**Drosophila melanogaster CG5253 LD12377p [Q9VCX7]**

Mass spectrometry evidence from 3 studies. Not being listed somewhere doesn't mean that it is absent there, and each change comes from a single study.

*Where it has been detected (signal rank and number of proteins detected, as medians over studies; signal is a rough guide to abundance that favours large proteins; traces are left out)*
S2R+ cells	no. 2900 of 4300 (1 study)

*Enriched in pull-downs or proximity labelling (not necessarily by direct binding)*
meta-loop anchor L24_A28 DNA vs control DNA pull-down [DNA pull-downs of in vitro assembled chromatin from Drosophila melanogaster embryo extract incubated with adult head nuclear extract]: 2.5× (n=3)
double-stranded ISD vs single-stranded ISD DNA [nucleic acid affinity pull-downs from lysates of Drosophila melanogaster S2 cells]: 180× (n=3)